== Flavobacterium johnsoniae Fjoh_2461 – D-isomer specific 2-hydroxyacid dehydrogenase, NAD-binding ==

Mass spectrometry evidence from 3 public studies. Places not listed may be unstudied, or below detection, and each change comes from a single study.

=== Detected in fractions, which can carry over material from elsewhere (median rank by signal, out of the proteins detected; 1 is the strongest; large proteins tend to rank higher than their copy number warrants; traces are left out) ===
  cultured cells, soluble fraction; no. 89 of 2400 (1 study)
  cultured cells, membranes; no. 180 of 1700 (2 studies, 170 to 190)
  cultured cells, outer membrane; no. 410 of 1800 (1 study)